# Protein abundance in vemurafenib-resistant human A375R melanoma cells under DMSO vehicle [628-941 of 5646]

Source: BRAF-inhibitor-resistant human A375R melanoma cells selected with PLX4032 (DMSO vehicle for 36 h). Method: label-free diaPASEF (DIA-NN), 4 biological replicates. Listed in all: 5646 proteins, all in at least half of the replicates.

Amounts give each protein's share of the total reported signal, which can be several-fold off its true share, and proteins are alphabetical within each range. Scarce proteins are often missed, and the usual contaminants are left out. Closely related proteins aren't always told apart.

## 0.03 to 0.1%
gene_name,description
AHSA1,Activator of 90 kDa heat shock protein ATPase homolog 1
COX7A2,"Cytochrome c oxidase subunit 7A2, mitochondrial"
DDX18,ATP-dependent RNA helicase DDX18
HLA-DRB1,"HLA class II histocompatibility antigen, DRB1 beta chain"
PTBP2,Polypyrimidine tract-binding protein 2
SSR4,Translocon-associated protein subunit delta
SUCLA2,"Succinate--CoA ligase [ADP-forming] subunit beta, mitochondrial"
UBE2I,SUMO-conjugating enzyme UBC9
UBE2K,Ubiquitin-conjugating enzyme E2 K

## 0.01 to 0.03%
gene,protein
ABCD1,ATP-binding cassette sub-family D member 1
ABCE1,ATP-binding cassette sub-family E member 1
ABHD14B,Putative protein-lysine deacylase ABHD14B
ACADVL,"Very long-chain specific acyl-CoA dehydrogenase, mitochondrial"
ACAT1,"Acetyl-CoA acetyltransferase, mitochondrial"
ACTL6A,Actin-like protein 6A
ACTR3,Actin-related protein 3
ADRM1,Proteasomal ubiquitin receptor ADRM1
ADSS2,Adenylosuccinate synthetase isozyme 2
AIFM1,"Apoptosis-inducing factor 1, mitochondrial"
AK2,"Adenylate kinase 2, mitochondrial"
ANXA11,Annexin A11
AP2A1,AP-2 complex subunit alpha-1
APEX1,DNA repair nuclease/redox regulator APEX1
API5,Apoptosis inhibitor 5
APMAP,Adipocyte plasma membrane-associated protein
ARHGAP1,Rho GTPase-activating protein 1
ARPC2,Actin-related protein 2/3 complex subunit 2
ARPC4,Actin-related protein 2/3 complex subunit 4
ASCC3,Activating signal cointegrator 1 complex subunit 3
ATAD3A,ATPase family AAA domain-containing protein 3A
ATAD3B,ATPase family AAA domain-containing protein 3B
ATP5PB,"ATP synthase peripheral stalk subunit b, mitochondrial"
ATP6V1A,V-type proton ATPase catalytic subunit A
BAX,Apoptosis regulator BAX
BCCIP,BRCA2 and CDKN1A-interacting protein
BCL2L2,Bcl-2-like protein 2
BLMH,Bleomycin hydrolase
BOLA2,BolA-like protein 2
BPNT1,"3'(2'),5'-bisphosphate nucleotidase 1"
BRIX1,Ribosome biogenesis protein BRX1 homolog
BSG,Basigin
C9orf78,Splicing factor C9orf78
CALB2,Calretinin
CALM1/CALM2/CALM3,Calmodulin-1
CAPN2,Calpain-2 catalytic subunit
CAPS,Calcyphosin
CARHSP1,Calcium-regulated heat-stable protein 1
CARS1,"Cysteine--tRNA ligase, cytoplasmic"
CAST,Calpastatin
CAT,Catalase
CD2BP2,CD2 antigen cytoplasmic tail-binding protein 2
CD74,HLA class II histocompatibility antigen gamma chain
CDKN2AIP,CDKN2A-interacting protein
CHCHD3,MICOS complex subunit MIC19
CHORDC1,Cysteine and histidine-rich domain-containing protein 1
CKAP4,Cytoskeleton-associated protein 4
CLNS1A,Methylosome subunit pICln
CLTA,Clathrin light chain A
CNDP2,Cytosolic non-specific dipeptidase
CNP,"2',3'-cyclic-nucleotide 3'-phosphodiesterase"
COA6,Cytochrome c oxidase assembly factor 6 homolog
COPE,Coatomer subunit epsilon
COPG1,Coatomer subunit gamma-1
CORO1C,Coronin-1C
COX4I1,"Cytochrome c oxidase subunit 4 isoform 1, mitochondrial"
COX5A,"Cytochrome c oxidase subunit 5A, mitochondrial"
COX6B1,Cytochrome c oxidase subunit 6B1
CSPG4,Chondroitin sulfate proteoglycan 4
CSTF2,Cleavage stimulation factor subunit 2
CT45A8/CT45A9/CT45A2/…,Cancer/testis antigen family 45 member A8
CTSD,Cathepsin D
CYB5B,Cytochrome b5 type B
CYCS,Cytochrome c
DAD1,Dolichyl-diphosphooligosaccharide--protein glycosyltransferase subunit DAD1
DARS1,"Aspartate--tRNA ligase, cytoplasmic"
DBI,Acyl-CoA-binding protein
DBNL,Drebrin-like protein
DCTN2,Dynactin subunit 2
DCTPP1,dCTP pyrophosphatase 1
DDB1,DNA damage-binding protein 1
DDX27,Probable ATP-dependent RNA helicase DDX27
DDX46,Probable ATP-dependent RNA helicase DDX46
DDX6,Probable ATP-dependent RNA helicase DDX6
DHX16,Pre-mRNA-splicing factor ATP-dependent RNA helicase DHX16
DLST,"Dihydrolipoyllysine-residue succinyltransferase component of 2-oxoglutarate dehydrogenase complex, mitochondrial"
DNAJA2,DnaJ homolog subfamily A member 2
DNAJB1,DnaJ homolog subfamily B member 1
DNM1L,Dynamin-1-like protein
DPM1,Dolichol-phosphate mannosyltransferase subunit 1
DYNLRB1,Dynein light chain roadblock-type 1
ECH1,"Delta(3,5)-Delta(2,4)-dienoyl-CoA isomerase, mitochondrial"
ECHS1,"Enoyl-CoA hydratase, mitochondrial"
EIF3D,Eukaryotic translation initiation factor 3 subunit D
EIF3I,Eukaryotic translation initiation factor 3 subunit I
EIF3J,Eukaryotic translation initiation factor 3 subunit J
EIF3M,Eukaryotic translation initiation factor 3 subunit M
EIF5B,Eukaryotic translation initiation factor 5B
ELOC,Elongin-C
FAM162A,Protein FAM162A
FDPS,Farnesyl pyrophosphate synthase
FEN1,Flap endonuclease 1
FKBP3,Peptidyl-prolyl cis-trans isomerase FKBP3
FLNC,Filamin-C
G6PD,Glucose-6-phosphate 1-dehydrogenase
GCN1,Stalled ribosome sensor GCN1
GDI1,Rab GDP dissociation inhibitor alpha
GEMIN5,Gem-associated protein 5
GFM1,"Elongation factor G, mitochondrial"
GNB1,Guanine nucleotide-binding protein G(I)/G(S)/G(T) subunit beta-1
GPS1,COP9 signalosome complex subunit 1
GSPT1,Eukaryotic peptide chain release factor GTP-binding subunit ERF3A
H1-0,Histone H1.0
H1-10,Histone H1.10
HADHA,"Trifunctional enzyme subunit alpha, mitochondrial"
HADHB,"Trifunctional enzyme subunit beta, mitochondrial"
HARS1,"Histidine--tRNA ligase, cytoplasmic"
HAT1,Histone acetyltransferase type B catalytic subunit
HDGFL2,Hepatoma-derived growth factor-related protein 2
HK1,Hexokinase-1
HM13,Signal peptide peptidase
HMGN1,Non-histone chromosomal protein HMG-14
HNRNPUL2,Heterogeneous nuclear ribonucleoprotein U-like protein 2
HPRT1,Hypoxanthine-guanine phosphoribosyltransferase
HSD17B12,Very-long-chain 3-oxoacyl-CoA reductase
HSPBP1,Hsp70-binding protein 1
HTATSF1,17S U2 SnRNP complex component HTATSF1
HUWE1,E3 ubiquitin-protein ligase HUWE1
IARS1,"Isoleucine--tRNA ligase, cytoplasmic"
IDH1,Isocitrate dehydrogenase [NADP] cytoplasmic
IGF2BP1,Insulin-like growth factor 2 mRNA-binding protein 1
IPO7,Importin-7
JPT1,Jupiter microtubule associated homolog 1
JPT2,Jupiter microtubule associated homolog 2
KPNA2,Importin subunit alpha-1
LAMC1,Laminin subunit gamma-1
LARS1,"Leucine--tRNA ligase, cytoplasmic"
LETM1,Mitochondrial proton/calcium exchanger protein
LMNB2,Lamin-B2
LONP1,"Lon protease homolog, mitochondrial"
LSM2,U6 snRNA-associated Sm-like protein LSm2
LYAR,Cell growth-regulating nucleolar protein
LYPLA1,Acyl-protein thioesterase 1
M6PR,Cation-dependent mannose-6-phosphate receptor
MACROH2A1,Core histone macro-H2A.1
MAGEC2,Melanoma-associated antigen C2
MAPRE1,Microtubule-associated protein RP/EB family member 1
MAT2B,Methionine adenosyltransferase 2 subunit beta
MCAM,Cell surface glycoprotein MUC18
MCM2,DNA replication licensing factor MCM2
MCM3,DNA replication licensing factor MCM3
MOGS,Mannosyl-oligosaccharide glucosidase
MRPL28,Large ribosomal subunit protein bL28m
MRTO4,mRNA turnover protein 4 homolog
MSH6,DNA mismatch repair protein Msh6
MSTO1,Protein misato homolog 1
MTA2,Metastasis-associated protein MTA2
MTDH,Protein LYRIC
MTHFD2,"Bifunctional methylenetetrahydrofolate dehydrogenase/cyclohydrolase, mitochondrial"
MYG1,MYG1 exonuclease
MYL12B/MYL12A,Myosin regulatory light chain 12B
MYO1E,Unconventional myosin-Ie
NAP1L4,Nucleosome assembly protein 1-like 4
NASP,Nuclear autoantigenic sperm protein
NAXE,NAD(P)H-hydrate epimerase
NDUFA5,NADH dehydrogenase [ubiquinone] 1 alpha subcomplex subunit 5
NDUFB10,NADH dehydrogenase [ubiquinone] 1 beta subcomplex subunit 10
NDUFS1,"NADH-ubiquinone oxidoreductase 75 kDa subunit, mitochondrial"
NDUFS3,"NADH dehydrogenase [ubiquinone] iron-sulfur protein 3, mitochondrial"
NDUFV2,"NADH dehydrogenase [ubiquinone] flavoprotein 2, mitochondrial"
NIBAN2,Protein Niban 2
NQO1,NAD(P)H dehydrogenase [quinone] 1
NSFL1C,NSFL1 cofactor p47
NSUN2,RNA cytosine C(5)-methyltransferase NSUN2
NUDT5,ADP-sugar pyrophosphatase
NUP107,Nuclear pore complex protein Nup107
NUP93,Nuclear pore complex protein Nup93
NUP98,Nuclear pore complex protein Nup98-Nup96
OTUB1,Ubiquitin thioesterase OTUB1
P3H1,Prolyl 3-hydroxylase 1
PAFAH1B3,Platelet-activating factor acetylhydrolase IB subunit alpha1
PCMT1,Protein-L-isoaspartate(D-aspartate) O-methyltransferase
PCNP,PEST proteolytic signal-containing nuclear protein
PDCD6IP,Programmed cell death 6-interacting protein
PDE12,"2',5'-phosphodiesterase 12"
PDHB,"Pyruvate dehydrogenase E1 component subunit beta, mitochondrial"
PES1,Pescadillo homolog
PFDN1,Prefoldin subunit 1
PFDN2,Prefoldin subunit 2
PFDN4,Prefoldin subunit 4
PFDN5,Prefoldin subunit 5
PFDN6,Prefoldin subunit 6
PFKP,"ATP-dependent 6-phosphofructokinase, platelet type"
PGAM5,"Serine/threonine-protein phosphatase PGAM5, mitochondrial"
PGLS,6-phosphogluconolactonase
PIK3C3,Phosphatidylinositol 3-kinase catalytic subunit type 3
PLAA,Phospholipase A-2-activating protein
PLIN3,Perilipin-3
PLOD1,"Procollagen-lysine,2-oxoglutarate 5-dioxygenase 1"
PLS3,Plastin-3
PNP,Purine nucleoside phosphorylase
POLR2H,"DNA-directed RNA polymerases I, II, and III subunit RPABC3"
POLR3B,DNA-directed RNA polymerase III subunit RPC2
PPA1,Inorganic pyrophosphatase
PPP1CA,Serine/threonine-protein phosphatase PP1-alpha catalytic subunit
PPP1CC,Serine/threonine-protein phosphatase PP1-gamma catalytic subunit
PPP3CA,Protein phosphatase 3 catalytic subunit alpha
PRKAR1A,cAMP-dependent protein kinase type I-alpha regulatory subunit
PRMT5,Protein arginine N-methyltransferase 5
PRNP,Major prion protein
PRPF3,U4/U6 small nuclear ribonucleoprotein Prp3
PRPF4,U4/U6 small nuclear ribonucleoprotein Prp4
PRPF8,Pre-mRNA-processing-splicing factor 8
PSIP1,PC4 and SFRS1-interacting protein
PSMA2,Proteasome subunit alpha type-2
PSMA3,Proteasome subunit alpha type-3
PSMB5,Proteasome subunit beta type-5
PSMC5,26S proteasome regulatory subunit 8
PSMC6,26S proteasome regulatory subunit 10B
PSMD1,26S proteasome non-ATPase regulatory subunit 1
PSMD13,26S proteasome non-ATPase regulatory subunit 13
PSMD4,26S proteasome non-ATPase regulatory subunit 4
PSMD6,26S proteasome non-ATPase regulatory subunit 6
PSMD7,26S proteasome non-ATPase regulatory subunit 7
PTMS,Parathymosin
PTPN1,Tyrosine-protein phosphatase non-receptor type 1
PTPN23,Tyrosine-protein phosphatase non-receptor type 23
QARS1,Glutamine--tRNA ligase
RAB14,Ras-related protein Rab-14
RAB1A,Ras-related protein Rab-1A
RAB21,Ras-related protein Rab-21
RAB2A,Ras-related protein Rab-2A
RAB2B,Ras-related protein Rab-2B
RAB6A,Ras-related protein Rab-6A
RANGAP1,Ran GTPase-activating protein 1
RAP1B,Ras-related protein Rap-1b
RBBP4,Histone-binding protein RBBP4
RBM14,RNA-binding protein 14
RBM39,RNA-binding protein 39
RCN1,Reticulocalbin-1
RER1,Protein RER1
RHOA,Transforming protein RhoA
RNH1,Ribonuclease inhibitor
RPA3,Replication protein A 14 kDa subunit
RPL21,Large ribosomal subunit protein eL21
RPL28,Large ribosomal subunit protein eL28
RPL36A/RPL36AL,Large ribosomal subunit protein eL42
RPS26,Small ribosomal subunit protein eS26
RRP12,RRP12-like protein
RRS1,Ribosome biogenesis regulatory protein homolog
S100A11,Protein S100-A11
SARS1,"Serine--tRNA ligase, cytoplasmic"
SCAMP3,Secretory carrier-associated membrane protein 3
SCRN1,Secernin-1
SEC22B,Vesicle-trafficking protein SEC22b
SEC23B,Protein transport protein Sec23B
SEPTIN7,Septin-7
SEPTIN9,Septin-9
SERPINB6,Serpin B6
SF3A1,Splicing factor 3A subunit 1
SF3B5,Splicing factor 3B subunit 5
SFXN1,Sideroflexin-1
SLC16A1,Monocarboxylate transporter 1
SLC25A10,Solute carrier family 25 member 10
SLC25A11,Mitochondrial 2-oxoglutarate/malate carrier protein
SLC26A2,Sulfate transporter
SNRNP200,U5 small nuclear ribonucleoprotein 200 kDa helicase
SNRPA1,U2 small nuclear ribonucleoprotein A'
SNRPB2,U2 small nuclear ribonucleoprotein B''
SPARC,SPARC
SPTAN1,"Spectrin alpha chain, non-erythrocytic 1"
SPTBN1,"Spectrin beta chain, non-erythrocytic 1"
SQSTM1,Sequestosome-1
SRI,Sorcin
SRM,Spermidine synthase
SRP68,Signal recognition particle subunit SRP68
SRSF10,Serine/arginine-rich splicing factor 10
SRSF3,Serine/arginine-rich splicing factor 3
SRSF6,Serine/arginine-rich splicing factor 6
STOM,Stomatin
STT3A,Dolichyl-diphosphooligosaccharide--protein glycosyltransferase subunit STT3A
SUGT1,Protein SGT1 homolog
SURF4,Surfeit locus protein 4
TBCB,Tubulin-folding cofactor B
TCOF1,Treacle protein
TFAM,"Transcription factor A, mitochondrial"
TFG,Protein TFG
THRAP3,Thyroid hormone receptor-associated protein 3
TMX1,Thioredoxin-related transmembrane protein 1
TNPO1,Transportin-1
TOMM34,Mitochondrial import receptor subunit TOM34
TOMM40,Mitochondrial import receptor subunit TOM40 homolog
TOMM7,Mitochondrial import receptor subunit TOM7 homolog
TPM2,Tropomyosin beta chain
TWF1,Twinfilin-1
TWF2,Twinfilin-2
TXNDC12,Thioredoxin domain-containing protein 12
TXNL1,Thioredoxin-like protein 1
UAP1,UDP-N-acetylhexosamine pyrophosphorylase
UBA2,SUMO-activating enzyme subunit 2
UBXN1,UBX domain-containing protein 1
UFD1,Ubiquitin recognition factor in ER-associated degradation protein 1
UQCRB,Cytochrome b-c1 complex subunit 7
UQCRC1,"Cytochrome b-c1 complex subunit 1, mitochondrial"
UQCRC2,"Cytochrome b-c1 complex subunit 2, mitochondrial"
UQCRFS1,"Cytochrome b-c1 complex subunit Rieske, mitochondrial"
URM1,Ubiquitin-related modifier 1
VAMP2,Vesicle-associated membrane protein 2
VAT1,Synaptic vesicle membrane protein VAT-1 homolog
VCL,Vinculin
VPS35,Vacuolar protein sorting-associated protein 35
WBP11,WW domain-binding protein 11
XPO1,Exportin-1
XRN2,5'-3' exoribonuclease 2
ZNF207,BUB3-interacting and GLEBS motif-containing protein ZNF207